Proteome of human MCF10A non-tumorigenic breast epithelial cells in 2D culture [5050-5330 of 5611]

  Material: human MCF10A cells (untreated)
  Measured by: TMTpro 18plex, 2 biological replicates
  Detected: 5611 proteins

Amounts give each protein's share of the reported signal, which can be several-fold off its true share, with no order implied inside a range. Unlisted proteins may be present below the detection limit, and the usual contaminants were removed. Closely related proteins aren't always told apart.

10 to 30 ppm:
ABCB8 [Q9NUT2]; ABCD4 [O14678]; ABHD14B [Q96IU4]; ABTB2 [Q8N961]; ADO [Q96SZ5]; ADSS1 [Q8N142]; AGAP3 [Q96P47]; AGR3 [Q8TD06]; AIFM2 [Q9BRQ8].
ALDH5A1 [P51649]; ALG2 [Q9H553]; ANK2 [Q01484]; ANKRD16 [Q6P6B7]; ANKRD27 [Q96NW4]; ANO6 [Q4KMQ2]; AP2S1 [P53680]; APOBEC3F [Q8IUX4]; APPBP2 [Q92624].
ARHGAP4 [P98171]; ARL8B [Q9NVJ2]; ARRB1 [P49407]; ASPM [Q8IZT6]; ATAD2B [Q9ULI0]; ATF7 [P17544]; ATP10D [Q9P241]; ATP6V1B1 [P15313]; ATRIP [Q8WXE1].
BIN3 [Q9NQY0]; BIRC5 [O15392]; BOD1 [Q96IK1]; BRF1 [Q92994]; CADPS2 [Q86UW7]; CALCOCO2 [Q13137]; CBS [P35520]; CBX2 [Q14781]; CCDC97 [Q96F63].
CCNY [Q8ND76]; CD36 [P16671]; CDCA5 [Q96FF9]; CDK11B [P21127]; CDK4 [P11802]; CDKN2C [P42773]; CELSR1 [Q9NYQ6]; CENPE [Q02224]; CERS5 [Q8N5B7].
CFAP298 [P57076]; CGREF1 [Q99674]; CHMP5 [Q9NZZ3]; CHST14 [Q8NCH0]; CIAO2B [Q9Y3D0]; CISD1 [Q9NZ45]; CKAP2L [Q8IYA6]; CLGN [O14967]; CLN5 [O75503].
CLTA [P09496]; CNOT11 [Q9UKZ1]; COA1 [Q9GZY4]; COL7A1 [Q02388]; CTSZ [Q9UBR2]; CUL7 [Q14999]; CUX1 [Q13948]; CXADR [P78310]; CXXC1 [Q9P0U4].
CYFIP2 [Q96F07]; DALRD3 [Q5D0E6]; DCAF11 [Q8TEB1]; DCTN5 [Q9BTE1]; DGKZ [Q13574]; DHRS13 [Q6UX07]; DMAC2L [Q99766]; DNAJB4 [Q9UDY4]; DOCK10 [Q96BY6].
DPAGT1 [Q9H3H5]; DSC2 [Q02487]; DSN1 [Q9H410]; DTL [Q9NZJ0]; EFCAB14 [O75071]; ELF3 [P78545]; ELL [P55199]; EMC2 [Q15006]; ENAM [Q9NRM1].
EP300 [Q09472]; EPHB3 [P54753]; ERAP2 [Q6P179]; EXOSC8 [Q96B26]; EZH2 [Q15910]; F3 [P13726]; FA2H [Q7L5A8]; FAM107B [Q9H098]; FAM177A1 [Q8N128].
FKBPL [Q9UIM3]; FLVCR1 [Q9Y5Y0]; FLYWCH2 [Q96CP2]; FRG1 [Q14331]; FUCA1 [P04066]; GABARAP [O95166]; GALNT6 [Q8NCL4]; GDAP2 [Q9NXN4]; GGT7 [Q9UJ14].
GMNN [O75496]; GNA12 [Q03113]; GON4L [Q3T8J9]; GRB10 [Q13322]; GRHL1 [Q9NZI5]; GRHL2 [Q6ISB3]; GTPBP6 [O43824]; H6PD [O95479]; HAUS1 [Q96CS2].
HAUS3 [Q68CZ6]; HEATR6 [Q6AI08]; HIRIP3 [Q9BW71]; HMGCL [P35914]; HNMT [P50135]; HPSE [Q9Y251]; HS2ST1 [Q7LGA3]; IMPA2 [O14732]; IRF2BPL [Q9H1B7].
ISY1 [Q9ULR0]; ISYNA1 [Q9NPH2]; JADE3 [Q92613]; JMJD1C [Q15652]; KATNA1 [O75449]; KDELR1 [P24390]; KDM1B [Q8NB78]; KDM5A [P29375]; KDM6A [O15550].
KIF1B [O60333]; KIF20A [O95235]; KIFC3 [Q9BVG8]; KLF5 [Q13887]; KLRG2 [A4D1S0]; LETMD1 [Q6P1Q0]; LIN7C [Q9NUP9]; LIN9 [Q5TKA1]; LRRC8C [Q8TDW0].
MACROD1 [Q9BQ69]; MAFF [Q9ULX9]; MAP4K5 [Q9Y4K4]; MBOAT2 [Q6ZWT7]; MED10 [Q9BTT4]; MED22 [Q15528]; MEGF9 [Q9H1U4]; METTL18 [O95568]; METTL5 [Q9NRN9].
MFAP1 [P55081]; MGLL [Q99685]; MIS12 [Q9H081]; MIS18A [Q9NYP9]; MLLT1 [Q03111]; MPV17 [P39210]; MSANTD2 [Q6P1R3]; MSRB2 [Q9Y3D2]; MTAP [Q13126].
MTCL1 [Q9Y4B5]; MYL6B [P14649]; MZT1 [Q08AG7]; NBR1 [Q14596]; NCOA6 [Q14686]; NDUFAF6 [Q330K2]; NEBL [O76041]; NECTIN2 [Q92692]; NFIB [O00712].
NHERF2 [Q15599]; NIT1 [Q86X76]; NMT2 [O60551]; NOP16 [Q9Y3C1]; NR2C1 [P13056]; NR2C2 [P49116]; NRAS [P01111]; NUDT8 [Q8WV74]; P3H4 [Q92791].
PARL [Q9H300]; PAXIP1 [Q6ZW49]; PCBP3 [P57721]; PCED1B [Q96HM7]; PDLIM2 [Q96JY6]; PFKFB4 [Q16877]; PHLDB1 [Q86UU1]; PIBF1 [Q8WXW3]; PIGN [O95427].
PLEKHG4 [Q58EX7]; PLIN2 [Q99541]; PNISR [Q8TF01]; POMGNT1 [Q8WZA1]; PPP1CA [P62136]; PPP2CB [P62714]; PPP2R2D [Q66LE6]; PPP3CB [P16298]; PPP3CC [P48454].
PRCP [P42785]; PRKAB2 [O43741]; PRKACA [P17612]; PRKACB [P22694]; PRXL2B [Q8TBF2]; PSMB8 [P28062]; PYHIN1 [Q6K0P9]; QNG1 [Q5T6V5]; QSOX1 [O00391].
RAB23 [Q9ULC3]; RAB24 [Q969Q5]; RAB27A [P51159]; RAB6D [Q53S08]; RABAC1 [Q9UI14]; RABIF [P47224]; RAI1 [Q7Z5J4]; RBFA [Q8N0V3]; RBM8A [Q9Y5S9].
RELB [Q01201]; RFXANK [O14593]; RLIG1 [Q8N999]; RNF10 [Q8N5U6]; RPL36AL [Q969Q0]; RPUSD2 [Q8IZ73]; RSBN1L [Q6PCB5]; RTN2 [O75298]; RTN3 [O95197].
SAMD9L [Q8IVG5]; SBNO2 [Q9Y2G9]; SCAF4 [O95104]; SENP3 [Q9H4L4]; SEPSECS [Q9HD40]; SETD7 [Q8WTS6]; SF3B4 [Q15427]; SHCBP1 [Q8NEM2]; SIAH2 [O43255].
SLC35A3 [Q9Y2D2]; SLC35F6 [Q8N357]; SLU7 [O95391]; SMAP1 [Q8IYB5]; SNAPIN [O95295]; SNX18 [Q96RF0]; SNX25 [Q9H3E2]; SPC24 [Q8NBT2]; SPIN1 [Q9Y657].
SSH1 [Q8WYL5]; ST3GAL4 [Q11206]; STAT2 [P52630]; STAT5B [P51692]; STIL [Q15468]; SUOX [P51687]; SURF1 [Q15526]; SYNJ1 [O43426]; TBC1D8B [Q0IIM8].
TC2N [Q8N9U0]; TDP2 [O95551]; TENM3 [Q9P273]; TGOLN2 [O43493]; TM9SF1 [O15321]; TMED7 [Q9Y3B3]; TMEM62 [Q0P6H9]; TMEM63A [O94886]; TMEM65 [Q6PI78].
TMSB4X [P62328]; TNKS [O95271]; TRAF7 [Q6Q0C0]; TSC1 [Q92574]; TSPAN15 [O95858]; TSPYL5 [Q86VY4]; TST [Q16762]; TTC3 [P53804]; TUBA1A [Q71U36].
TXNRD2 [Q9NNW7]; UBA7 [P41226]; UBE2A [P49459]; UQCC6 [Q69YU5]; WDR45 [Q9Y484]; WWC1 [Q8IX03]; XIAP [P98170]; YBX2 [Q9Y2T7]; YEATS2 [Q9ULM3].
YJU2B [P13994]; ZBTB10 [Q96DT7]; ZBTB7B [O15156]; ZDHHC3 [Q9NYG2]; ZHX3 [Q9H4I2]; ZMYM2 [Q9UBW7]; ZNF148 [Q9UQR1]; ZNF346 [Q9UL40]; ZNF511 [Q8NB15].
ZNF592 [Q92610]; ZNF806 [P0C7X5].